## Soluble cytoplasmic proteome of exponentially growing Staphylococcus aureus Newman (gel-based fractionation, Orbitrap Fusion) (rows 1–216 of 1730)

Staphylococcus aureus strain Newman was grown in tryptic soy broth at 37 °C and harvested in exponential growth at an optical density of 1. Cells were broken mechanically, and the soluble cytoplasmic proteins were separated on a one-dimensional SDS gel, cut into fractions, digested with trypsin and measured by label-free mass spectrometry. The study set out to catalogue very small proteins of up to 100 amino acids, many of which are missing from standard genome annotations.

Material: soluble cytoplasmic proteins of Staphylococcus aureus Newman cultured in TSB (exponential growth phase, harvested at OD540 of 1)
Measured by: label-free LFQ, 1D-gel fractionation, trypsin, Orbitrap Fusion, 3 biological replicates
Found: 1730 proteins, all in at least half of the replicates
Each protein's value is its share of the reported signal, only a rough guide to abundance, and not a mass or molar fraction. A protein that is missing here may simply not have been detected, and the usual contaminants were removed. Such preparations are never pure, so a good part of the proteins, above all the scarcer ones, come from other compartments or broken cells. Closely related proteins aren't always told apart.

| rank | id | name | abundance (ppm) |
| --- | --- | --- | --- |
| 1 | gi|151220721 | elongation factor G | 26000 |
| 2 | gi|151220722 | elongation factor Tu | 20000 |
| 3 | gi|151221174 | dihydrolipoamide dehydrogenase | 20000 |
| 4 | gi|151220953 | glyceraldehyde 3-phosphate dehydrogenase 1 | 16000 |
| 5 | gi|151221804 | pyruvate kinase | 14000 |
| 6 | gi|151221629 | 6-phosphogluconate dehydrogenase | 13000 |
| 7 | gi|151221153 | bifunctional phosphoribosylaminoimidazolecarboxamide formyltransferase/IMP cyclohydrolase | 12000 |
| 8 | gi|151222352 | 50S ribosomal protein L5 | 11000 |
| 9 | gi|151220717 | DNA-directed RNA polymerase subunit beta | 11000 |
| 10 | gi|151220957 | phosphopyruvate hydratase | 10000 |
| 11 | gi|151221466 | transketolase | 10000 |
| 12 | gi|151221379 | elongation factor Ts | 10000 |
| 13 | gi|151220716 | DNA-directed RNA polymerase subunit beta | 9800 |
| 14 | gi|151220687 | cysteine synthase-like protein | 9800 |
| 15 | gi|151221378 | 30S ribosomal protein S2 | 9500 |
| 16 | gi|151221825 | 30S ribosomal protein S4 | 9300 |
| 17 | gi|151222358 | 30S ribosomal protein S3 | 9000 |
| 18 | gi|151221172 | pyruvate dehydrogenase E1 component, beta subunit | 8600 |
| 19 | gi|151222349 | 50S ribosomal protein L6 | 8400 |
| 20 | gi|151220954 | phosphoglycerate kinase | 7900 |
| 21 | gi|151222241 | fructose-bisphosphate aldolase | 7900 |
| 22 | gi|151221817 | acetate kinase | 7900 |
| 23 | gi|151222361 | 50S ribosomal protein L2 | 7900 |
| 24 | gi|151222338 | DNA-directed RNA polymerase subunit alpha | 7100 |
| 25 | gi|151220676 | 50S ribosomal protein L25/general stress protein Ctc | 6900 |
| 26 | gi|151220712 | 50S ribosomal protein L1 | 6700 |
| 27 | gi|151221475 | aconitate hydratase | 6600 |
| 28 | gi|151221149 | phosphoribosylformylglycinamidine synthase II | 6500 |
| 29 | gi|151221045 | glucose-6-phosphate isomerase | 6500 |
| 30 | gi|151221162 | phosphoenolpyruvate-protein phosphatase | 6300 |
| 31 | gi|151222219 | F0F1 ATP synthase subunit beta | 6000 |
| 32 | gi|151221023 | hypothetical protein NWMN_0811 | 5800 |
| 33 | gi|151221173 | branched-chain alpha-keto acid dehydrogenase subunit E2 | 5700 |
| 34 | gi|151222347 | 30S ribosomal protein S5, partial | 5700 |
| 35 | gi|151222332 | 50S ribosomal protein L13 | 5600 |
| 36 | gi|151222050 | aspartyl/glutamyl-tRNA amidotransferase subunit A | 5600 |
| 37 | gi|151222716 | malate:quinone oxidoreductase | 5400 |
| 38 | gi|151221082 | oligoendopeptidase F | 5300 |
| 39 | gi|151221171 | pyruvate dehydrogenase E1 component, alpha subunit | 5100 |
| 40 | gi|151220725 | chaperone protein HchA | 5000 |
| 41 | gi|151220713 | 50S ribosomal protein L10 | 5000 |
| 42 | gi|151221577 | asparaginyl-tRNA synthetase | 4900 |
| 43 | gi|151221695 | molecular chaperone DnaK | 4900 |
| 44 | gi|151221001 | FeS assembly protein SufB | 4900 |
| 45 | gi|151222413 | dehydrogenase family protein | 4900 |
| 46 | gi|151221458 | catalase | 4800 |
| 47 | gi|151221781 | trigger factor | 4700 |
| 48 | gi|151220592 | inosine-5-monophosphate dehydrogenase | 4700 |
| 49 | gi|151222298 | alkaline shock protein 23 | 4600 |
| 50 | gi|151221805 | 6-phosphofructokinase | 4500 |
| 51 | gi|151220228 | adenylosuccinate synthetase | 4400 |
| 52 | gi|151221761 | 50S ribosomal protein L21 | 4400 |
| 53 | gi|151221515 | ABC transporter ATP-binding protein | 4300 |
| 54 | gi|151222049 | aspartyl/glutamyl-tRNA amidotransferase subunit B | 4300 |
| 55 | gi|151221429 | glutamine synthetase | 4300 |
| 56 | gi|151222363 | 50S ribosomal protein L4 | 4200 |
| 57 | gi|151222221 | F0F1 ATP synthase subunit alpha | 4200 |
| 58 | gi|151222268 | glucosamine--fructose-6-phosphate aminotransferase | 4200 |
| 59 | gi|151221148 | phosphoribosylformylglycinamidine synthase I | 4100 |
| 60 | gi|151220388 | L-lactate dehydrogenase | 4100 |
| 61 | gi|151222069 | putative manganese-dependent inorganic pyrophosphatase | 4000 |
| 62 | gi|151220593 | GMP synthase | 4000 |
| 63 | gi|151221127 | naphthoate synthase | 3900 |
| 64 | gi|151222058 | adenylosuccinate lyase | 3900 |
| 65 | gi|151220691 | lysyl-tRNA synthetase | 3800 |
| 66 | gi|151221147 | phosphoribosylaminoimidazole-succinocarboxamide synthase | 3800 |
| 67 | gi|151221844 | hypothetical protein NWMN_1632 | 3800 |
| 68 | gi|151221367 | succinyl-CoA synthetase subunit beta | 3700 |
| 69 | gi|151221837 | formate--tetrahydrofolate ligase | 3700 |
| 70 | gi|151221315 | isoleucyl-tRNA synthetase | 3600 |
| 71 | gi|151222356 | 50S ribosomal protein L29 | 3500 |
| 72 | gi|151220944 | thioredoxin reductase | 3500 |
| 73 | gi|151220956 | phosphoglyceromutase | 3400 |
| 74 | gi|151221395 | polynucleotide phosphorylase/polyadenylase | 3300 |
| 75 | gi|151222149 | chaperonin GroEL | 3300 |
| 76 | gi|151222084 | MHC class II analog protein | 3300 |
| 77 | gi|151220912 | ribonucleotide-diphosphate reductase subunit alpha | 3300 |
| 78 | gi|151221066 | 3-oxoacyl-(acyl-carrier-protein) synthase II | 3300 |
| 79 | gi|151221348 | hypothetical protein NWMN_1136 | 3300 |
| 80 | gi|151220955 | triosephosphate isomerase | 3300 |
| 81 | gi|151222340 | 30S ribosomal protein S13 | 3200 |
| 82 | gi|151222043 | ferritin | 3200 |
| 83 | gi|151222243 | CTP synthetase | 3200 |
| 84 | gi|151220693 | pyridoxal biosynthesis lyase PdxS | 3200 |
| 85 | gi|151222365 | 30S ribosomal protein S10 | 3200 |
| 86 | gi|151220791 | arginyl-tRNA synthetase | 3100 |
| 87 | gi|151222229 | serine hydroxymethyltransferase | 3100 |
| 88 | gi|151221377 | transcriptional repressor CodY | 3100 |
| 89 | gi|151221015 | D-alanine--poly(phosphoribitol) ligase subunit 1 | 3100 |
| 90 | gi|151221326 | carbamoyl phosphate synthase large subunit | 3000 |
| 91 | gi|151222337 | 50S ribosomal protein L17 | 3000 |
| 92 | gi|151221051 | fumarylacetoacetate hydrolase family protein | 3000 |
| 93 | gi|151221884 | putative translaldolase | 2900 |
| 94 | gi|151220665 | methionyl-tRNA synthetase | 2900 |
| 95 | gi|151221624 | glucose-6-phosphate 1-dehydrogenase | 2900 |
| 96 | gi|151221307 | cell division protein FtsA | 2800 |
| 97 | gi|151222715 | fructose-1,6-bisphosphate aldolase | 2800 |
| 98 | gi|151220728 | branched-chain amino acid aminotransferase | 2700 |
| 99 | gi|151220998 | FeS assembly protein SufD | 2700 |
| 100 | gi|151221308 | cell division protein FtsZ | 2700 |
| 101 | gi|151221788 | threonyl-tRNA synthetase | 2700 |
| 102 | gi|151222274 | phosphoglucosamine mutase | 2600 |
| 103 | gi|151221770 | valyl-tRNA synthetase | 2600 |
| 104 | gi|151221154 | phosphoribosylamine--glycine ligase | 2600 |
| 105 | gi|151221396 | RNA-metabolising metallo-beta-lactamase | 2600 |
| 106 | gi|151220720 | 30S ribosomal protein S7 | 2600 |
| 107 | gi|151221680 | glycyl-tRNA synthetase | 2500 |
| 108 | gi|151221834 | tyrosyl-tRNA synthetase | 2500 |
| 109 | gi|151220583 | alkyl hydroperoxide reductase subunit F | 2400 |
| 110 | gi|151221186 | GTP-binding protein TypA | 2400 |
| 111 | gi|151221597 | 30S ribosomal protein S1 | 2300 |
| 112 | gi|151220576 | hypothetical protein NWMN_0364 | 2200 |
| 113 | gi|151220948 | ATP-dependent Clp protease proteolytic subunit | 2200 |
| 114 | gi|151220214 | DNA polymerase III subunit beta | 2200 |
| 115 | gi|151222331 | 30S ribosomal protein S9 | 2200 |
| 116 | gi|151221744 | aspartyl-tRNA synthetase | 2100 |
| 117 | gi|151220584 | alkyl hydroperoxide reductase subunit C | 2100 |
| 118 | gi|151221385 | prolyl-tRNA synthetase | 2100 |
| 119 | gi|151221388 | transcription elongation factor NusA | 2100 |
| 120 | gi|151221773 | glutamate-1-semialdehyde aminotransferase | 2100 |
| 121 | gi|151222197 | ATP-dependent RNA helicase DEAD box family protein | 2100 |
| 122 | gi|151220217 | DNA gyrase A subunit | 2100 |
| 123 | gi|151222658 | 3-hydroxy-3-methylglutaryl coenzyme A synthase | 2000 |
| 124 | gi|151220913 | ribonucleotide-diphosphate reductase subunit beta | 2000 |
| 125 | gi|151222183 | serine-protein kinase RsbW | 2000 |
| 126 | gi|151222345 | 50S ribosomal protein L15 | 1900 |
| 127 | gi|151221368 | succinyl-CoA synthetase subunit alpha | 1900 |
| 128 | gi|151221856 | dipeptidase PepV | 1900 |
| 129 | gi|151220401 | 2-C-methyl-D-erythritol 4-phosphate cytidylyltransferase | 1900 |
| 130 | gi|151220997 | FeS assembly ATPase SufC | 1800 |
| 131 | gi|151221168 | hypothetical protein NWMN_0956 | 1800 |
| 132 | gi|151222350 | 30S ribosomal protein S8 | 1800 |
| 133 | gi|151222650 | pyruvate oxidase | 1800 |
| 134 | gi|151222083 | hypothetical protein NWMN_1871 | 1800 |
| 135 | gi|151221390 | translation initiation factor IF-2 | 1800 |
| 136 | gi|151221958 | hypothetical protein NWMN_1746 | 1800 |
| 137 | gi|151221093 | enoyl-(acyl carrier protein) reductase | 1800 |
| 138 | gi|151222071 | hypothetical protein NWMN_1859 | 1700 |
| 139 | gi|151221780 | ATP-dependent protease ATP-binding subunit ClpX | 1700 |
| 140 | gi|151220699 | ATP-dependent Clp protease, ATP-binding subunit ClpC | 1700 |
| 141 | gi|151221938 | RNAIII-activating protein TRAP | 1700 |
| 142 | gi|151220220 | seryl-tRNA synthetase | 1700 |
| 143 | gi|151222029 | aminopeptidase PepS | 1700 |
| 144 | gi|151221784 | 50S ribosomal protein L20 | 1700 |
| 145 | gi|151222718 | hypothetical protein NWMN_2506 | 1700 |
| 146 | gi|151221380 | uridylate kinase | 1600 |
| 147 | gi|151221731 | alanyl-tRNA synthetase | 1600 |
| 148 | gi|151221863 | leucyl-tRNA synthetase | 1600 |
| 149 | gi|151222339 | 30S ribosomal protein S11 | 1600 |
| 150 | gi|151222181 | S1 RNA-binding domain-containing protein | 1600 |
| 151 | gi|151221053 | coenzyme A disulfide reductase | 1600 |
| 152 | gi|151220404 | glycosyl transferase group 2 family protein | 1600 |
| 153 | gi|151222525 | amino acid ABC transporter amino acid-binding protein | 1600 |
| 154 | gi|151220763 | phosphotransacetylase | 1500 |
| 155 | gi|151221191 | pyruvate carboxylase | 1500 |
| 156 | gi|151221151 | phosphoribosylaminoimidazole synthetase | 1500 |
| 157 | gi|151222228 | uracil phosphoribosyltransferase | 1500 |
| 158 | gi|151220711 | 50S ribosomal protein L11 | 1500 |
| 159 | gi|151220934 | preprotein translocase subunit SecA | 1500 |
| 160 | gi|151222708 | 3-methyl-2-oxobutanoate hydroxymethyltransferase | 1500 |
| 161 | gi|151220702 | glutamyl-tRNA synthetase | 1500 |
| 162 | gi|151222284 | hypothetical protein NWMN_2072 | 1500 |
| 163 | gi|151222359 | 50S ribosomal protein L22 | 1500 |
| 164 | gi|151222018 | hypothetical protein NWMN_1806 | 1500 |
| 165 | gi|151220684 | hypoxanthine phosphoribosyltransferase | 1400 |
| 166 | gi|151221146 | phosphoribosylaminoimidazole carboxylase ATPase subunit | 1400 |
| 167 | gi|151220590 | xanthine phosphoribosyltransferase | 1400 |
| 168 | gi|151221643 | acetyl-CoA carboxylase biotin carboxylase subunit | 1400 |
| 169 | gi|151222375 | peptidoglycan pentaglycine interpeptide biosynthesis protein | 1400 |
| 170 | gi|151220268 | accessory regulator A-like protein | 1400 |
| 171 | gi|151221819 | thiol peroxidase | 1400 |
| 172 | gi|151220889 | hypothetical protein NWMN_0677 | 1400 |
| 173 | gi|151221461 | guanosine 5-monophosphate oxidoreductase | 1400 |
| 174 | gi|151221353 | 3-oxoacyl-[acyl-carrier protein] reductase | 1400 |
| 175 | gi|151221324 | dihydroorotase | 1300 |
| 176 | gi|151221668 | superoxide dismutase Mn/Fe family protein | 1300 |
| 177 | gi|151221352 | malonyl CoA-acyl carrier protein transacylase | 1300 |
| 178 | gi|151222660 | ATP-dependent Clp protease, ATP-binding subunit ClpC | 1300 |
| 179 | gi|151221816 | universal stress protein family protein | 1300 |
| 180 | gi|151220724 | 2-amino-3-ketobutyrate coenzyme A ligase | 1300 |
| 181 | gi|151222238 | aldehyde dehydrogenase family protein | 1300 |
| 182 | gi|151221363 | 50S ribosomal protein L19 | 1300 |
| 183 | gi|151221134 | bifunctional autolysin precursor | 1300 |
| 184 | gi|151220895 | anthranilate/para-aminobenzoate synthase component I | 1300 |
| 185 | gi|151221795 | DNA polymerase I | 1300 |
| 186 | gi|151221144 | bifunctional 5,10-methylene-tetrahydrofolate dehydrogenase/ 5,10-methylene-tetrahydrofolate cyclohydrolase | 1200 |
| 187 | gi|151221841 | catabolite control protein A | 1200 |
| 188 | gi|151221968 | glutamate-1-semialdehyde aminotransferase | 1200 |
| 189 | gi|151220800 | accessory regulator A | 1200 |
| 190 | gi|151220896 | 4-amino-4-deoxychorismate lyase | 1200 |
| 191 | gi|151221855 | D-alanine aminotransferase | 1200 |
| 192 | gi|151220327 | hypothetical protein NWMN_0115 | 1200 |
| 193 | gi|151222254 | purine nucleoside phosphorylase | 1200 |
| 194 | gi|151221808 | NADP-dependent malic enzyme, malate dehydrogenase | 1200 |
| 195 | gi|151220755 | phosphomethylpyrimidine kinase | 1100 |
| 196 | gi|151220675 | ribose-phosphate pyrophosphokinase | 1100 |
| 197 | gi|151220567 | GTP-dependent nucleic acid-binding protein EngD | 1100 |
| 198 | gi|151221150 | amidophosphoribosyltransferase | 1100 |
| 199 | gi|151220704 | cysteinyl-tRNA synthetase | 1100 |
| 200 | gi|151221406 | recombinase A | 1100 |
| 201 | gi|151220283 | acetoin reductase | 1100 |
| 202 | gi|151221842 | bifunctional 3-deoxy-7-phosphoheptulonate synthase/chorismate mutase | 1100 |
| 203 | gi|151222722 | glycine betaine aldehyde dehydrogenase | 1100 |
| 204 | gi|151221598 | cytidylate kinase | 1100 |
| 205 | gi|151221065 | 3-oxoacyl-(acyl carrier protein) synthase III | 1100 |
| 206 | gi|151220762 | putative heme peroxidase | 1100 |
| 207 | gi|151221646 | proline dipeptidase | 1100 |
| 208 | gi|151222165 | redox-sensing transcriptional repressor Rex | 1100 |
| 209 | gi|151221262 | phenylalanyl-tRNA synthetase subunit beta | 1100 |
| 210 | gi|151222362 | 50S ribosomal protein L23 | 1000 |
| 211 | gi|151222062 | NAD synthetase | 1000 |
| 212 | gi|151221847 | hypothetical protein NWMN_1635 | 1000 |
| 213 | gi|151221951 | hypothetical protein NWMN_1739 | 1000 |
| 214 | gi|151220719 | 30S ribosomal protein S12 | 1000 |
| 215 | gi|151222240 | UDP-N-acetylglucosamine 1-carboxyvinyltransferase | 1000 |
| 216 | gi|151221514 | hypothetical protein NWMN_1302 | 1000 |

The most abundant proteins are the translation elongation factors EF-G and EF-Tu, glycolytic enzymes such as glyceraldehyde-3-phosphate dehydrogenase 1, pyruvate kinase and enolase, and subunits of the pyruvate dehydrogenase complex. This fits a rapidly growing cell running glycolysis. Many ribosomal proteins and RNA polymerase subunits are also near the top.